== Microtubule-associated protein 1 light chain 3 beta (MAP1LC3B), Bos taurus ==

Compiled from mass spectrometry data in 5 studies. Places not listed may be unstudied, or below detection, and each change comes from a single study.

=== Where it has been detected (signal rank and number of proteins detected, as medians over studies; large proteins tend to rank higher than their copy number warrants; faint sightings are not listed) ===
  cerebral cortex; no. 640 of 1200 (1 study)
  anterior pituitary; no. 1300 of 3800 (1 study)
  arcuate nucleus; no. 1700 of 4300 (1 study)
  granulosa cells; no. 1700 of 4100 (1 study)
  testis; no. 1900 of 4400 (1 study)